# Prps1l3 – Phosphoribosyl pyrophosphate synthetase 1-like 3 in Mus musculus

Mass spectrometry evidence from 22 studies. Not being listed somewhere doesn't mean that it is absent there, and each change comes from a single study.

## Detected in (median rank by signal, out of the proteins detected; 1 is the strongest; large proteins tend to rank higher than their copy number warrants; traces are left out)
• somites — rank 600 of 7500 (1 study)
• anterior presomitic mesoderm — rank 650 of 7500 (1 study)
• posterior presomitic mesoderm — rank 700 of 7400 (1 study)
• cultured hippocampal neurons — rank 610 of 4400 (1 study)
• thalamus — rank 1100 of 8800 (1 study)
• Th2 cells — rank 1000 of 7100 (1 study)
• B cells — rank 1100 of 7500 (1 study)
• KPK cells — rank 790 of 3700 (1 study)
• fibroblasts — rank 1200 of 7900 (1 study)
• ML-1 cells — rank 1200 of 7000 (1 study)
• Th17 cells — rank 1100 of 6000 (1 study)
• lens fiber cells — rank 720 of 2300 (1 study)
• muscle — rank 900 of 3500 (1 study)
• blood basophils — rank 1000 of 3700 (1 study)
• AML12 cells — rank 1200 of 4100 (1 study)
• KP-1 cells — rank 1300 of 3600 (1 study)
• olfactory bulb — rank 1300 of 2800 (1 study)
• kidney (Mus musculus with Mouse kidney parvovirus) — rank 1200 of 2100 (1 study)
• NSC-34 cells — rank 2700 of 6300 (1 study)
• N9 microglia — rank 3400 of 6300 (1 study)
• prefrontal cortex — rank 3500 of 6200 (1 study)
• MH22a cells — rank 3800 of 6300 (1 study)
• cortical astrocytes — rank 4300 of 6500 (1 study)

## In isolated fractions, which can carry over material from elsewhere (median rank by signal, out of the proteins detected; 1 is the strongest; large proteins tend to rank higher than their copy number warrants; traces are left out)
• blood plasma, extracellular vesicles — rank 110 of 1500 (1 study)
• MH-S cells, extracellular vesicles — rank 600 of 4300 (1 study)

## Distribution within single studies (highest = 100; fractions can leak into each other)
• brain 100, liver 82, kidney 44

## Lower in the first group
• wild-type Citrobacter rodentium infection vs uninfected, in intestinal epithelial cells isolated from the colon of mice: 1.3x (n=2)

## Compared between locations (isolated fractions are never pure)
• kidney vs brain, in Mus musculus: 2.3x lower (n=2)